# Ataxin-10 (Atxn10), Mus musculus (entries 1 to 204 of 408)

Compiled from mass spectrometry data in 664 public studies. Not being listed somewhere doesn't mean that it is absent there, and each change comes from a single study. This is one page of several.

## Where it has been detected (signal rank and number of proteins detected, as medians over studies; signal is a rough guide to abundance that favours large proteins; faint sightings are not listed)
- neocortex: rank 260 of 5100 (1 study)
- iKras PDAC cells: rank 290 of 5100 (1 study)
- gastruloids: rank 300 of 5000 (1 study)
- head: rank 340 of 5800 (1 study)
- lens: rank 260 of 3100 (2 studies, 250 to 270)
- cortical neurons (Mus musculus with West Nile virus): rank 370 of 4800 (1 study)
- somites: rank 480 of 7500 (1 study)
- embryo head: rank 490 of 7400 (1 study)
- anterior presomitic mesoderm: rank 500 of 7500 (1 study)
- NSC-34 cells: rank 490 of 6300 (1 study)
- embryo: rank 470 of 5700 (1 study)
- spinal cord stem cell cultures: rank 440 of 4900 (1 study)
- primary neurons: rank 610 of 9200 (1 study)
- Pfa1 cells: rank 410 of 4100 (1 study)
- B16-F10 cells: rank 560 of 7400 (1 study)
- posterior presomitic mesoderm: rank 570 of 7400 (1 study)
- neural stem cells: rank 410 of 3600 (4 studies, 300 to 780)
- peripheral nerve: rank 380 of 2900 (1 study)
- embryonic cerebral cortex: rank 550 of 6200 (2 studies, 540 to 550)
- spermatocytes: rank 590 of 7000 (1 study)
- cortico-hippocampal neurons: rank 440 of 3800 (1 study)
- sciatic nerve: rank 550 of 5500 (6 studies, 450 to 1900)
- ML-1 cells: rank 630 of 7000 (1 study)
- spinal cord neural stem cells: rank 600 of 5400 (1 study)
- renal proximal tubule cells: rank 380 of 2000 (1 study)
- dorsal root ganglion: rank 740 of 7900 (3 studies, 370 to 970)
- blood progenitor cells: rank 780 of 8300 (1 study)
- cardiac outflow tract: rank 690 of 6200 (1 study)
- pericytes: rank 630 of 5000 (1 study)
- skin fibroblasts: rank 660 of 5400 (1 study)
- round spermatids: rank 710 of 6100 (2 studies, 710 to 720)
- N9 microglia: rank 740 of 6300 (1 study)
- midbrain: rank 660 of 5100 (1 study)
- immortalized macrophages: rank 660 of 4900 (1 study)
- retinal progenitor cells: rank 640 of 4700 (1 study)
- Ba/F3 cells: rank 660 of 4900 (3 studies, 610 to 660)
- MH22a cells: rank 750 of 6300 (1 study)
- cortical neurons: rank 660 of 4900 (9 studies, middle half 480 to 710)
- BV-2 cells: rank 740 of 6000 (5 studies, 490 to 1400)
- embryonic stem cells: rank 670 of 4900 (26 studies, middle half 500 to 940)
- hippocampal neurons: rank 830 of 7300 (2 studies, 800 to 870)
- LLC cells: rank 730 of 5500 (1 study)
- cortical astrocytes: rank 620 of 3900 (2 studies, 590 to 650)
- ventral tegmental area: rank 570 of 3200 (1 study)
- C2C12 cells: rank 780 of 6100 (2 studies, 750 to 820)
- pre-B cells: rank 560 of 3100 (1 study)
- CLU177 cells: rank 660 of 4100 (1 study)
- fibroblasts: rank 820 of 6400 (2 studies, 630 to 1000)
- E0771 cells: rank 800 of 6000 (1 study)
- neural progenitor cells: rank 500 of 2400 (3 studies, 140 to 530)
- neuroblastoma tumor: rank 950 of 8200 (2 studies, 310 to 1600)
- TtT/GF cells: rank 470 of 2000 (1 study)
- cortical cultures (Mus musculus with Human alphaherpesvirus 1): rank 680 of 4100 (1 study)
- NIH-3T3 cells: rank 720 of 4600 (8 studies, middle half 520 to 970)
- hypothalamus: rank 670 of 3900 (9 studies, middle half 480 to 990)
- pancreatic epithelial cells: rank 790 of 5400 (1 study)
- tail tendon: rank 530 of 2300 (1 study)
- cortical cultures: rank 570 of 2700 (2 studies, 530 to 620)
- lung adenocarcinoma cells: rank 830 of 5500 (1 study)
- pluripotent stem cells: rank 930 of 7000 (1 study)
- prefrontal cortex: rank 840 of 5600 (4 studies, 670 to 1800)
- tenocytes: rank 890 of 6200 (1 study)
- MPC3 cells: rank 570 of 2500 (1 study)
- diaphragm: rank 920 of 6100 (1 study)
- cortical projection neurons: rank 450 of 1400 (1 study)
- testis: rank 860 of 5200 (9 studies, middle half 650 to 960)
- suprachiasmatic nucleus: rank 470 of 1500 (1 study)
- immortalized bone marrow-derived macrophages: rank 880 of 5100 (3 studies, 560 to 1200)
- NCU10K cells: rank 750 of 3600 (1 study)
- lung fibroblasts: rank 1100 of 7100 (1 study)
- hematopoietic progenitor cells: rank 1000 of 6600 (1 study)
- embryonic fibroblasts: rank 900 of 4800 (26 studies, middle half 640 to 1200)
- thalamus: rank 950 of 5200 (2 studies, 880 to 1000)
- Th2 cells: rank 1100 of 7200 (2 studies, 810 to 1400)
- glomeruli: rank 1300 of 9700 (1 study)
- thymus: rank 1200 of 7800 (3 studies, 1200 to 1500)
- AML12 cells: rank 880 of 4100 (3 studies, 870 to 1700)
- bone marrow neutrophils: rank 890 of 4000 (3 studies, 630 to 1400)
- BMA3.1A7 cells: rank 1100 of 5500 (1 study)
- activated B cells: rank 1200 of 7800 (2 studies, 1200 to 1300)
- calvarial osteoblasts: rank 990 of 4800 (1 study)
- T-cell blasts: rank 920 of 4100 (1 study)
- alveolar type 2 cells: rank 880 of 3700 (1 study)
- small cell lung cancer cells: rank 1100 of 5700 (1 study)
- inhibitory forebrain neurons: rank 900 of 3800 (1 study)
- orthotopic ovarian tumor: rank 450 of 930 (1 study)
- activated CD4+ T cells: rank 1000 of 4600 (2 studies, 900 to 1100)
- alveolar macrophages: rank 950 of 4000 (1 study)
- Pfa1 embryonic fibroblasts: rank 660 of 1900 (1 study)
- B16 cells: rank 1100 of 5600 (1 study)
- forebrain: rank 1300 of 7600 (1 study)
- AML cells: rank 1100 of 5600 (1 study)
- paw skin: rank 1300 of 6900 (2 studies, 700 to 1900)
- forebrain excitatory neurons: rank 1100 of 4700 (1 study)
- MutuDC cells: rank 1300 of 6400 (1 study)
- pancreatic cancer organoids: rank 1100 of 5100 (1 study)
- pancreatic cancer cells: rank 1400 of 7100 (1 study)
- kidney medullary cells: rank 1100 of 4200 (1 study)
- MEF cells: rank 1200 of 5100 (1 study)
- Neuro-2a cells: rank 1200 of 5200 (4 studies, 620 to 1500)
- cultured microglia: rank 1400 of 7000 (1 study)
- striatum: rank 1300 of 5700 (7 studies, 810 to 2500)
- cytotoxic T cells: rank 1400 of 6600 (5 studies, 1100 to 1500)
- ovary: rank 1400 of 6900 (2 studies)
- MIN6 cells: rank 1300 of 5600 (2 studies, 1100 to 1500)
- brainstem: rank 1200 of 5000 (2 studies, 660 to 1800)
- mammary tumor cells: rank 920 of 2800 (2 studies, 530 to 1300)
- neural retina: rank 1400 of 6200 (2 studies, 1200 to 1600)
- podocytes: rank 1300 of 5500 (2 studies, 1100 to 1500)
- synovial fluid: rank 790 of 2000 (1 study)
- lung tumor: rank 1300 of 5000 (2 studies, 1000 to 1500)
- nucleus pulposus: rank 1200 of 4300 (1 study)
- lymph node fibroblastic reticular cells: rank 950 of 2800 (1 study)
- muscle stem cells: rank 1400 of 5900 (2 studies, 750 to 2000)
- reprogrammed hepatocytes: rank 1100 of 3800 (1 study)
- lens fiber cells: rank 880 of 2300 (1 study)
- epididymal white adipose tissue: rank 1400 of 5500 (4 studies, 700 to 2500)
- brain: rank 1300 of 5000 (43 studies, middle half 1000 to 1500)
- 3T3-L1 adipocytes: rank 1000 of 3000 (1 study)
- mixed forebrain culture: rank 1100 of 3300 (1 study)
- CD8+ T cells: rank 1500 of 6600 (13 studies, middle half 1300 to 2100)
- spermatogonia: rank 1400 of 5900 (2 studies, 1200 to 1700)
- KPK cells: rank 1100 of 3700 (1 study)
- Hoxb8 progenitor cells: rank 1300 of 4800 (1 study)
- cerebral cortex: rank 1300 of 4800 (14 studies, middle half 960 to 1700)
- lung tumor-derived cells: rank 810 of 1800 (1 study)
- Hepa 1-6 cells: rank 1500 of 6100 (2 studies, 720 to 2300)
- Hoxb8-derived macrophages: rank 1400 of 5100 (2 studies, 1300 to 1500)
- pancreatic islets: rank 1500 of 5700 (6 studies, 1200 to 1900)
- IMG microglial cells: rank 1700 of 7700 (2 studies, 1500 to 1900)
- LM3 cells: rank 1500 of 5800 (1 study)
- activated splenocytes: rank 1400 of 5000 (1 study)
- C2C12 myoblasts: rank 830 of 1700 (1 study)
- corpus callosum: rank 1400 of 5100 (2 studies, 1300 to 1600)
- dentate gyrus granule cell layer: rank 1200 of 3700 (1 study)
- hippocampus: rank 1300 of 4300 (41 studies, middle half 1100 to 1600)
- cortex: rank 1300 of 4200 (3 studies, 1300 to 1400)
- medial forebrain bundle: rank 780 of 1500 (1 study)
- mIMCD-3 cells: rank 1500 of 5100 (2 studies, 1400 to 1500)
- CD4+ T cells: rank 1600 of 6100 (9 studies, middle half 1500 to 2100)
- cerebellum: rank 1600 of 5500 (9 studies, middle half 1400 to 1900)
- spinal cord macrophages: rank 1900 of 8400 (1 study)
- skin: rank 1600 of 5500 (2 studies, 1400 to 1800)
- RIL-175 cells: rank 930 of 1900 (1 study)
- preMegE bone marrow progenitors: rank 1400 of 4200 (1 study)
- RAW264.7 cells: rank 1500 of 5100 (4 studies, 910 to 2500)
- CGR8 cells: rank 1700 of 6000 (1 study)
- lung: rank 1700 of 5700 (19 studies, middle half 1400 to 2200)
- hippocampal CA pyramidal cell layer: rank 1300 of 3800 (1 study)
- ventral mesencephalon: rank 850 of 1500 (1 study)
- pancreas: rank 1900 of 7000 (3 studies, 1700 to 2100)
- leukemia stem cells: rank 1700 of 6100 (2 studies, 1500 to 2000)
- aortic arch: rank 930 of 1700 (1 study)
- cultured hippocampal neurons: rank 1500 of 4400 (1 study)
- gonadal white adipocytes: rank 2000 of 7600 (1 study)
- preCFU-E bone marrow progenitors: rank 1500 of 4400 (1 study)
- primary hepatocytes: rank 1600 of 4900 (2 studies, 1300 to 1900)
- type II pneumocytes: rank 920 of 1600 (1 study)
- spinal cord: rank 1300 of 3300 (5 studies, 860 to 1900)
- RAW264.7 cells (Mus musculus with Streptococcus suis): rank 1200 of 2800 (1 study)
- back skin: rank 1400 of 3600 (1 study)
- bone marrow pro/pre-B cells: rank 1500 of 4200 (1 study)
- gonadal adipose tissue: rank 1900 of 6400 (1 study)
- bEnd.3 cells: rank 1700 of 5300 (2 studies, 1400 to 2000)
- retina: rank 1600 of 4500 (9 studies, middle half 1400 to 1700)
- muscle satellite cells: rank 1200 of 2700 (1 study)
- GT1-7 cells: rank 1400 of 3700 (1 study)
- T cells: rank 2000 of 6800 (2 studies, 1900 to 2000)
- bone marrow: rank 1600 of 4400 (4 studies, 1500 to 2200)
- lung neutrophils: rank 1500 of 4000 (2 studies, 1200 to 1900)
- bone marrow inflammatory monocytes: rank 2000 of 6700 (1 study)
- C2C12 myotubes: rank 1500 of 3700 (4 studies, 1200 to 1800)
- mini-oocytes: rank 1900 of 6000 (1 study)
- primary myoblasts: rank 1700 of 5000 (2 studies, 1200 to 2300)
- nucleus accumbens: rank 960 of 1500 (3 studies, 950 to 1000)
- blastocyst: rank 1600 of 4300 (4 studies, 860 to 3800)
- kidney abscess (Mus musculus with Staphylococcus aureus): rank 1100 of 2100 (1 study)
- Hoxb8-derived neutrophils: rank 1600 of 3900 (1 study)
- bone marrow-derived macrophages: rank 2000 of 6200 (8 studies, middle half 1500 to 2300)
- frontal cortex: rank 1900 of 5400 (2 studies, 780 to 2900)
- B cells: rank 2100 of 6800 (2 studies, 1000 to 3100)
- circle of Willis: rank 1600 of 4000 (1 study)
- mast cells: rank 2100 of 6600 (1 study)
- stomach: rank 2300 of 7700 (3 studies, 1800 to 2800)
- cortical thymic epithelial cells: rank 1400 of 2900 (1 study)
- blood plasma: rank 1300 of 2400 (1 study)
- quadriceps muscle: rank 1800 of 4700 (2 studies, 1700 to 1900)
- forearm bone: rank 2100 of 6400 (1 study)
- hepatoma cells: rank 2400 of 8600 (1 study)
- granulosa cells: rank 1500 of 3200 (1 study)
- cortical GFP-negative cells: rank 1700 of 3900 (2 studies, 1500 to 1800)
- lymph node T cells: rank 2300 of 7000 (1 study)
- gastric epithelial cells: rank 1800 of 4400 (1 study)
- kidney: rank 2100 of 5800 (19 studies, middle half 1400 to 2500)
- Y1 cells: rank 1600 of 3400 (1 study)
- spleen T cells: rank 1600 of 3300 (1 study)
- thoracic aorta: rank 2400 of 7900 (1 study)
- macrophages: rank 2000 of 5500 (2 studies, 1900 to 2100)
- subcutaneous white adipose tissue: rank 2100 of 6100 (3 studies, 2100 to 3200)
- kidney glomerulus: rank 2600 of 8800 (1 study)
- bone marrow monocytes: rank 1800 of 4100 (1 study)
- tendon: rank 1500 of 3000 (2 studies, 680 to 2400)
- femur: rank 2200 of 6200 (1 study)
- microglia: rank 2100 of 5200 (9 studies, middle half 1700 to 2300)